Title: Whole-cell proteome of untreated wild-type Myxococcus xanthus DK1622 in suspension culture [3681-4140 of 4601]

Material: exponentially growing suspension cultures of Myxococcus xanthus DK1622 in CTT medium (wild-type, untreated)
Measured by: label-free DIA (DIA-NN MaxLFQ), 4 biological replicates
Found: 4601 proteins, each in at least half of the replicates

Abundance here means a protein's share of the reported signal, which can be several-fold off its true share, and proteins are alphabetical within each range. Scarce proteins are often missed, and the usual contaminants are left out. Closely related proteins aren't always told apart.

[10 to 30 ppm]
agmM Peptidase, M48 (Ste24 endopeptidase) family, AgmM
cas3 CRISPR-associated helicase Cas3
cheA3 Sensor histidine kinase/response regulator CheA3
cheB5 Protein-glutamate methylesterase/protein-glutamine glutaminase 5
crtI Phytoene desaturase
csd3 CRISPR-associated protein, Csd3 family
csgA CsgA protein
cysA Sulfate/thiosulfate import ATP-binding protein CysA
fabZ 3-hydroxyacyl-[acyl-carrier-protein] dehydratase FabZ
frzG Protein-glutamate methylesterase
hemU Hemin ABC transporter, permease protein
idnK Thermosensitive gluconokinase
lpxC UDP-3-O-acyl-N-acetylglucosamine deacetylase
mdoH Periplasmic glucan biosynthesis protein
metN Methionine import ATP-binding protein MetN
mnmE tRNA modification GTPase MnmE
MXAN_0039 Uncharacterized protein
MXAN_0042 Uncharacterized protein
MXAN_0088 Oxidoreductase, 2OG-Fe(II) oxygenase family
MXAN_0096 Methyltransferase domain-containing protein
MXAN_0101 HTH iclR-type domain-containing protein
MXAN_0252 Uncharacterized protein
MXAN_0278 Mercuric reductase, truncated
MXAN_0299 ROK family protein
MXAN_0311 DNA-binding response regulator, LuxR family
MXAN_0313 Mandelate racemase/muconate lactonizing enzyme family protein
MXAN_0354 Pilus biogenesis protein, TadE family
MXAN_0355 Putative pilus biogenesis operon protein
MXAN_0399 Histidine kinase
MXAN_0432 Metallo-beta-lactamase family protein
MXAN_0455 Conserved domain protein
MXAN_0525 Putative serine/threonine protein kinase
MXAN_0537 Putative cardiolipin synthase
MXAN_0544 Lantibiotic biosynthesis protein dehydration domain-containing protein
MXAN_0546 JmjC domain-containing protein
MXAN_0593 Glycosyltransferase, MGT family
MXAN_0595 Putative lipoprotein
MXAN_0611 Putative acetyltransferase
MXAN_0623 Conserved domain protein
MXAN_0639 Adenylate/guanylate cyclase domain protein
MXAN_0661 Peptidase, S54 (Rhomboid) family
MXAN_0716 Uncharacterized protein
MXAN_0743 Uncharacterized protein
MXAN_0767 DUSAM domain-containing protein
MXAN_0777 Transcriptional regulator, MerR family
MXAN_0796 Uncharacterized protein
MXAN_0857 Putative lipoprotein
MXAN_0884 Conserved domain protein
MXAN_0903 B12 binding domain/transcriptional regulator, MerR family
MXAN_0913 BD-FAE-like domain-containing protein
MXAN_0930 Serine/threonine protein kinase
MXAN_0948 Putative zinc-finger domain-containing protein
MXAN_0954 Methyltransferase, FkbM family
MXAN_0975 GIY-YIG nuclease family protein
MXAN_0995 ABC transporter, ATP-binding protein
MXAN_1006 STAS/SEC14 domain-containing protein
MXAN_1022 Putative membrane protein
MXAN_1027 Glycosyl transferase, group 1 family protein
MXAN_1052 O-antigen polymerase family protein
MXAN_1079 Acetyltransferase, GNAT family
MXAN_1107 Uncharacterized protein
MXAN_1137 Transcriptional regulator, AraC family
MXAN_1147 Uncharacterized protein
MXAN_1166 Histidine kinase
MXAN_1189 Sigma-54 dependent DNA-binding response regulator
MXAN_1200 Site-specific recombinase, phage integrase family
MXAN_1242 Uncharacterized protein
MXAN_1254 Immunity MXAN-0049 protein domain-containing protein
MXAN_1282 Putative 3-isopropylmalate dehydratase, large subunit
MXAN_1283 Putative 3-isopropylmalate dehydrogenase
MXAN_1284 2-isopropylmalate synthase/homocitrate synthase family protein
MXAN_1308 Immunity MXAN-0049 protein domain-containing protein
MXAN_1322 Transposase, IS30 family
MXAN_1325 Putative lipoprotein
MXAN_1332 Cytochrome c domain-containing protein
MXAN_1335 Putative lipoprotein
MXAN_1374 VWFA domain-containing protein
MXAN_1390 Acetyltransferase, GNAT family
MXAN_1452 Radical SAM domain protein
MXAN_1454 DUF4365 domain-containing protein
MXAN_1456 DUF2752 domain-containing protein
MXAN_1474 Uncharacterized protein
MXAN_1508 VWFA domain-containing protein
MXAN_1574 TfoX domain protein
MXAN_1598 ABC transporter, permease protein, ABC-2 family
MXAN_1607 Non-ribosomal peptide synthetase
MXAN_1615 TldD/PmbA family protein
MXAN_1650 Peptidase, S1A (Chymotrypsin) subfamily
MXAN_1705 Uncharacterized protein
MXAN_1709 Putative DNA-binding regulatory protein
MXAN_1718 Glyoxylase family protein
MXAN_1745 Lipoxygenase domain-containing protein
MXAN_1975 DUF2934 domain-containing protein
MXAN_1978 PD-(D/E)XK endonuclease-like domain-containing protein
MXAN_2039 Uncharacterized protein
MXAN_2095 TIGR02270 family protein
MXAN_2148 Helicase, DEAD/DEAH family
MXAN_2152 Oxidoreductase, zinc-binding dehydrogenase family
MXAN_2155 Uncharacterized protein
MXAN_2156 Putative serine/threonine protein kinase
MXAN_2216 Transcriptional regulator, AraC family
MXAN_2236 Putative 5'-nucleotidase
MXAN_2275 Putative membrane protein
MXAN_2291 Uncharacterized protein
MXAN_2302 Putative lipoprotein
MXAN_2323 Outer membrane protein, OMP85 family
MXAN_2339 Siroheme synthase N-terminal domain protein
MXAN_2351 CBS domain protein
MXAN_2362 Glycosyl transferase, group 1 family protein
MXAN_2386 Putative sensory box histidine kinase/response regulator
MXAN_2431 Uncharacterized protein
MXAN_2467 RDD domain protein
MXAN_2474 DUF58 domain-containing protein
MXAN_2506 Putative general secretion pathway protein J
MXAN_2599 Putative membrane protein
MXAN_2691 Peptidase MA-like domain-containing protein
MXAN_2739 Polymerase/histidinol phosphatase N-terminal domain-containing protein
MXAN_2846 ATPase, AAA family
MXAN_2900 FtsH ternary system domain-containing protein
MXAN_2917 Putative membrane protein
MXAN_2980 Serine/threonine protein kinase
MXAN_2984 DHH family/DHHA1 domain protein
MXAN_2999 Laccase domain protein
MXAN_3034 Putative ADP-ribosylglycohydrolase
MXAN_3123 Uncharacterized protein
MXAN_3145 Lipoprotein
MXAN_3175 Lipoprotein
MXAN_3198 Large Ala/Glu-rich protein
MXAN_3212 Uncharacterized protein
MXAN_3264 DUF4350 domain-containing protein
MXAN_3276 ARG and Rhodanese-Phosphatase-superfamily-associated domain-containing protein
MXAN_3287 CAAX amino terminal protease family protein
MXAN_3293 Peptidylprolyl isomerase
MXAN_3359 Transglutaminase-like superfamily domain protein
MXAN_3372 Outer membrane beta-barrel domain-containing protein
MXAN_3378 Outer membrane protein beta-barrel domain-containing protein
MXAN_3382 Cation efflux family protein
MXAN_3433 NadR/Ttd14 AAA domain-containing protein
MXAN_3444 Putative multidrug resistance protein
MXAN_3472 DNA helicase
MXAN_3567 DUF1330 domain-containing protein
MXAN_3627 Muconolactone isomerase domain-containing protein
MXAN_3634 Non-ribosomal peptide synthase
MXAN_3703 Thioredoxin family protein
MXAN_3710 Serine/threonine protein kinase
MXAN_3728 Putative lipoprotein
MXAN_3770 YprB ribonuclease H-like domain-containing protein
MXAN_3813 Bacteriocin-protection protein
MXAN_3814 Uncharacterized protein
MXAN_3818 TIGR02265 family protein
MXAN_3837 Cyclic nucleotide-binding domain protein
MXAN_3892 Maltose O-acetyltransferase
MXAN_3941 Polyketide synthase
MXAN_3946 Putative acyl carier protein
MXAN_3947 LnmK N-terminal domain-containing protein
MXAN_3974 Histidine kinase
MXAN_3987 NAD-dependent epimerase/dehydratase family protein
MXAN_4031 DUF721 domain-containing protein
MXAN_4049 Serine/threonine protein kinase/response regulator/adenylate cyclase
MXAN_4107 Putative lipoprotein
MXAN_4162 Uncharacterized protein
MXAN_4197 Histidine kinase
MXAN_4200 Putative macrolide-specific efflux protein MacA
MXAN_4254 OmpA domain protein
MXAN_4261 Sigma-54 dependent DNA-binding response regulator
MXAN_4307 Putative lipoprotein
MXAN_4405 Peptide synthetase
MXAN_4487 DUSAM domain-containing protein
MXAN_4549 Conserved domain protein
MXAN_4567 PilZ domain-containing protein
MXAN_4592 Non-ribosomal peptide synthase
MXAN_4617 Glycosyl transferase, group 2 family protein
MXAN_4642 Hemolysin A
MXAN_4663 DUF2085 domain-containing protein
MXAN_4670 Biopolymer transport protein, ExbD/TolR family
MXAN_4675 Response regulator
MXAN_4695 SpoIID/LytB domain protein
MXAN_4754 PBS lyase HEAT-like repeat protein
MXAN_4880 ABC-type uncharacterized transport system domain-containing protein
MXAN_4881 Putative lipoprotein
MXAN_4891 Hydrolase, NUDIX family
MXAN_4893 Uncharacterized protein
MXAN_4950 Uncharacterized protein
MXAN_4965 PatA-like N-terminal domain-containing protein
MXAN_5022 Peroxiredoxin
MXAN_5051 SHOCT domain-containing protein
MXAN_5061 Uncharacterized protein
MXAN_5100 NmrA family protein
MXAN_5126 Knr4/Smi1-like domain-containing protein
MXAN_5242 Uncharacterized protein
MXAN_5366 Response regulator/GGDEF domain protein
MXAN_5368 YdjC-like protein
MXAN_5385 Acetyltransferase, GNAT family
MXAN_5450 Putative lipoprotein
MXAN_5483 Histidine kinase
MXAN_5517 Putative serine/threonine protein kinase
MXAN_5552 Oxidoreductase, Gfo/Idh/MocA family
MXAN_5624 Uncharacterized protein
MXAN_5667 Hydrolase, alpha/beta fold family
MXAN_5676 Putative membrane protein
MXAN_5704 Histidine kinase
MXAN_5745 Hydrolase, alpha/beta fold family
MXAN_5748 Putative cell division ABC transporter, ATP-binding protein FtsE
MXAN_5763 Outer membrane protein, OMP85 family
MXAN_5764 Translocation and assembly module TamB C-terminal domain-containing protein
MXAN_5797 PBS lyase HEAT repeat-like domain protein
MXAN_5804 DnaK family protein
MXAN_5879 Sigma-54 dependent transcriptional regulator, Fis family
MXAN_5948 Putative membrane protein
MXAN_5986 Putative lipoprotein
MXAN_6022 DUF2378 family protein
MXAN_6040 Bacterial surface antigen (D15) domain-containing protein
MXAN_6104 Response regulatory domain-containing protein
MXAN_6159 Oxidoreductase, short chain dehydrogenase/reductase family
MXAN_6160 Homocysteine S-methyltransferase domain protein
MXAN_6167 Transcriptional regulator, LysR family
MXAN_6175 Putative lipoprotein MlpB
MXAN_6222 Oxidoreductase, short-chain dehydrogenase/reductase family
MXAN_6243 PhnB-like domain-containing protein
MXAN_6261 RNA-directed DNA polymerase domain protein
MXAN_6277 Putative lipase
MXAN_6296 Response regulator
MXAN_6309 N-acetyltransferase domain-containing protein
MXAN_6392 Putative acyl carrier protein
MXAN_6459 Probable RNA methyltransferase MXAN_6459
MXAN_6468 Transcriptional regulator, LysR family
MXAN_6470 VWFA domain-containing protein
MXAN_6495 Glyoxalase family protein
MXAN_6502 SGNH hydrolase-type esterase domain-containing protein
MXAN_6555 Beta-glucosidase
MXAN_6572 Iron-sulfur cluster-binding protein, Rieske family
MXAN_6583 Outer membrane protein beta-barrel domain-containing protein
MXAN_6635 Monooxygenase, FAD-binding
MXAN_6648 DUF218 domain-containing protein
MXAN_6683 Conserved domain protein
MXAN_6702 Histidine kinase
MXAN_6756 Thiaminase-2/PQQC domain-containing protein
MXAN_6761 Uncharacterized protein
MXAN_6792 Transcriptional regulator, LysR family
MXAN_6824 Putative lipoprotein
MXAN_6902 Uncharacterized protein
MXAN_6932 Uncharacterized protein
MXAN_6949 Putative chemotaxis protein CheW
MXAN_6958 Fatty acid desaturase family protein
MXAN_7001 Response regulator
MXAN_7008 MoxR-vWA-beta-propeller ternary system domain-containing protein
MXAN_7072 Transcriptional regulator, GntR family/aminotransferase, classes I and II family protein
MXAN_7074 TonB C-terminal domain-containing protein
MXAN_7083 Putative DNA-binding regulatory protein
MXAN_7117 N-acetyltransferase domain-containing protein
MXAN_7119 MATE efflux family protein
MXAN_7137 TIGR02270 family protein
MXAN_7144 ABC transporter, ATP-binding protein
MXAN_7168 Uncharacterized protein
MXAN_7170 TonB C-terminal domain-containing protein
MXAN_7185 DUF3137 domain-containing protein
MXAN_7191 PPM-type phosphatase domain-containing protein
MXAN_7225 Putative sugar ABC transporter, ATP-binding protein
MXAN_7229 Lipoprotein
MXAN_7287 Gingipain domain-containing protein
MXAN_7298 Cytochrome P450 family protein
MXAN_7313 Metallo-beta-lactamase family protein
MXAN_7322 Transcriptional regulator, LysR family
MXAN_7325 Acyltransferase family protein
MXAN_7337 Tetratricopeptide repeat protein
MXAN_7361 Lipoprotein
MXAN_7397 OmpA family protein
MXAN_7415 Bacterial sugar transferase
MXAN_7418 Uncharacterized protein
MXAN_7444 Response regulator/sensory box histidine kinase
MXAN_7505 Putative restriction endonuclease domain-containing protein
nagB Glucosamine-6-phosphate deaminase
nhaA1 Na(+)/H(+) antiporter NhaA 1
ogt Methylated-DNA--protein-cysteine methyltransferase
phoP2 DNA-binding response regulator PhoP2
pkn5 Serine/threonine protein kinase Pkn5
pkn8 Serine/threonine kinase PKN8
recO DNA repair protein RecO
sasS Histidine kinase
sbcD Nuclease SbcCD, D subunit
speE Polyamine aminopropyltransferase
topB DNA topoisomerase
tuf1 Elongation factor Tu 1
uvrC UvrABC system protein C

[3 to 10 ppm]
alsS Acetolactate synthase
crtB Phytoene synthetase
macB Macrolide export ATP-binding/permease protein MacB
miaA tRNA dimethylallyltransferase
MXAN_0044 Uncharacterized protein
MXAN_0062 Cupin type-2 domain-containing protein
MXAN_0126 CapA family protein
MXAN_0171 Cation-binding protein, hemerythrin HHE family
MXAN_0180 Sigma-54 dependent transcriptional regulator, Fis family
MXAN_0181 FAD/NAD(P)-binding domain-containing protein
MXAN_0225 Putative long-chain-fatty-acid--CoA ligase
MXAN_0259 Response regulator
MXAN_0265 Serine/threonine protein kinase
MXAN_0396 Putative serine/threonine protein kinase
MXAN_0433 SAM-dependent methyltransferase
MXAN_0445 Transcriptional regulator, AraC family
MXAN_0481 Putative membrane protein
MXAN_0547 Uncharacterized protein
MXAN_0598 Knr4/Smi1-like domain-containing protein
MXAN_0664 DUF2293 domain-containing protein
MXAN_0731 Tryptophan 2,3-dioxygenase
MXAN_0735 Uncharacterized protein
MXAN_0763 Response regulator
MXAN_0768 Kinase, pfkB family
MXAN_0837 Formyltransferase
MXAN_0838 BioF2-like acetyltransferase domain-containing protein
MXAN_0907 Sigma-54 dependent transcriptional regulator, Fis family
MXAN_0947 RNA polymerase sigma-70 factor, ECF subfamily
MXAN_0988 Cation efflux system protein CusA
MXAN_0989 Cation efflux system protein CusB
MXAN_0997 Putative ATP_dependent helicase Lhr
MXAN_1117 Putative lipoprotein
MXAN_1134 Adenylate/guanylate cyclase domain protein
MXAN_1143 Putative oxygen-independent coproporphyrinogen III oxidase
MXAN_1198 Putative restriction endonuclease domain-containing protein
MXAN_1231 Putative lipoprotein
MXAN_1298 Putative lipoprotein
MXAN_1304 DUF6484 domain-containing protein
MXAN_1306 Beta-ketoacyl synthase N-terminal domain-containing protein
MXAN_1396 Putative membrane protein
MXAN_1486 HNH endonuclease domain protein
MXAN_1693 SbsA Ig-like domain-containing protein
MXAN_1754 Oxidoreductase, short-chain dehydrogenase/reductase family
MXAN_1781 Glyoxalase family protein
MXAN_1811 PBS lyase HEAT-like repeat protein
MXAN_1812 SMI1/KNR4 family protein
MXAN_1893 Uncharacterized protein
MXAN_1898 Uncharacterized protein
MXAN_1999 Uncharacterized protein
MXAN_2031 Conserved domain protein
MXAN_2059 Putative serine/threonine protein kinase
MXAN_2063 FecR protein domain-containing protein
MXAN_2067 YlxR domain-containing protein
MXAN_2089 Tetratricopeptide repeat protein
MXAN_2112 Uncharacterized protein
MXAN_2127 Peptidase, M12A (Astacin) subfamily
MXAN_2128 Transcriptional activator, LysR family
MXAN_2159 Sigma-54 dependent transcriptional regulator, Fis family
MXAN_2183 Putative lipoprotein
MXAN_2303 Uncharacterized protein
MXAN_2307 LysM domain protein
MXAN_2403 Sodium:dicarboxylate symporter family protein
MXAN_2418 Putative endonuclease
MXAN_2472 Putative membrane protein
MXAN_2486 Lipoprotein
MXAN_2517 ParB-like N-terminal domain-containing protein
MXAN_2523 Tetratricopeptide repeat protein
MXAN_2542 Putative multidrug resistance protein
MXAN_2556 Phosphatidate cytidylyltransferase
MXAN_2745 DnaJ domain protein
MXAN_2794 Transcriptional regulator, TetR family
MXAN_2862 HEAT repeat domain-containing protein
MXAN_2869 Transcriptional regulator, TetR family
MXAN_2871 Transcriptional regulator, TetR family
MXAN_2872 Monooxygenase, flavin-binding family
MXAN_2887 Uncharacterized protein
MXAN_2965 Imelysin-like domain-containing protein
MXAN_3017 TPR domain protein
MXAN_3044 TonB domain protein
MXAN_3140 Putative lipoprotein
MXAN_3242 Conserved domain protein
MXAN_3360 Uncharacterized protein
MXAN_3413 Uncharacterized protein
MXAN_3415 Copper-translocating P-type ATPase
MXAN_3418 Sigma-54 dependent DNA-binding response regulator
MXAN_3450 DNA-binding heavy metal response regulator
MXAN_3656 DUF4082 domain-containing protein
MXAN_3676 FTP domain-containing protein
MXAN_3692 Sigma-54 dependent transcriptional regulator, Fis family
MXAN_3694 Glycosyl hydrolase, family 13
MXAN_3806 Uncharacterized protein
MXAN_3829 Sodium/bile acid symporter family protein
MXAN_3888 DUF3616 domain-containing protein
MXAN_3906 Putative lipoprotein
MXAN_3917 Glutamate synthase, large subunit
MXAN_3983 NfeD family protein
MXAN_4110 Transcriptional regulator, LysR family
MXAN_4260 Response regulator
MXAN_4263 Transcriptional regulator, TetR family
MXAN_4306 Uncharacterized protein
MXAN_4409 JmjC domain protein
MXAN_4430 Uncharacterized protein
MXAN_4538 Uncharacterized protein
MXAN_4607 Activator of Hsp90 ATPase homologue 1/2-like C-terminal domain-containing protein
MXAN_4839 ATP-dependent DNA helicase, RecQ family
MXAN_4975 Response regulator
MXAN_4996 Glycosyltransferase
MXAN_5050 SHOCT domain-containing protein
MXAN_5160 DoxD-like family protein
MXAN_5256 Uncharacterized protein
MXAN_5280 Putative lipoprotein
MXAN_5378 Putative sugar ABC transporter, permease protein/periplasmic sugar-binding protein
MXAN_5392 Putative lipoprotein
MXAN_5412 Peptidase M48 domain-containing protein
MXAN_5421 Putative guanine deaminase
MXAN_5422 Ankyrin repeat protein
MXAN_5456 OTU domain-containing protein
MXAN_5474 Uncharacterized protein
MXAN_5500 GDSL-like lipase/acylhydrolase domain protein
MXAN_5502 Putative amino acid ABC transporter, ATP-binding protein
MXAN_5506 RNA polymerase sigma-70 factor, ECF subfamily
MXAN_5525 Putative lipoprotein
MXAN_5581 Putative lipoprotein
MXAN_5588 Uncharacterized protein
MXAN_5631 Class I glutamine amidotransferase family protein
MXAN_5709 B box-type domain-containing protein
MXAN_5714 ABC transporter, permease protein
MXAN_5729 Putative type II restriction endonuclease
MXAN_5747 Cell division protein FtsX
MXAN_5812 Leucine rich repeat variant
MXAN_5829 M23 peptidase domain protein
MXAN_5832 SnoaL-like domain-containing protein
MXAN_5842 Uncharacterized protein
MXAN_5861 DNA methylase adenine-specific domain-containing protein
MXAN_5936 ATP-grasp domain-containing protein
MXAN_5959 DUF3419 family protein
MXAN_5965 SCP domain-containing protein
MXAN_6113 Putative membrane protein
MXAN_6119 Uncharacterized protein
MXAN_6172 Putative lipoprotein
MXAN_6179 Uncharacterized protein
MXAN_6180 Lipoprotein
MXAN_6262 CENP-V/GFA domain-containing protein
MXAN_6269 PBS lyase HEAT-like repeat protein
MXAN_6275 Transcriptional regulator, ArsR family
MXAN_6282 Uncharacterized protein
MXAN_6300 SprT-like domain-containing protein
MXAN_6315 Sensor histidine kinase/response regulator
MXAN_6355 Uncharacterized protein
MXAN_6437 Putative lipoprotein
MXAN_6445 Uncharacterized protein
MXAN_6674 Putative lipoprotein
MXAN_6796 DNA-binding protein
MXAN_6818 Phosphatidylglycerol lysyltransferase C-terminal domain-containing protein
MXAN_6819 Uncharacterized protein
MXAN_6854 Abhydrolase domain-containing 18
MXAN_6898 OmpA domain protein
MXAN_6943 DNA-binding protein
MXAN_6984 Acetyltransferase, GNAT family
MXAN_7009 Lipoprotein LpqB beta-propeller domain-containing protein
MXAN_7064 DUF962 domain-containing protein
MXAN_7080 Methyltransferase type 12 domain-containing protein
MXAN_7133 Uncharacterized protein
MXAN_7139 Putative penicillin-binding protein
MXAN_7182 Glycosyltransferase
MXAN_7195 SbsA Ig-like domain-containing protein
MXAN_7375 Uncharacterized protein
MXAN_7393 Sigma-54 factor interaction domain-containing protein
MXAN_7416 Polysaccharide biosynthesis protein
MXAN_7466 Uncharacterized protein
phoR1 Histidine kinase
phoR3 Histidine kinase
pyc Pyruvate carboxylase
sasN Developmental regulator SasN
taC Polyketide TA biosynthesis protein TaC
yedY Sulfoxide reductase catalytic subunit YedY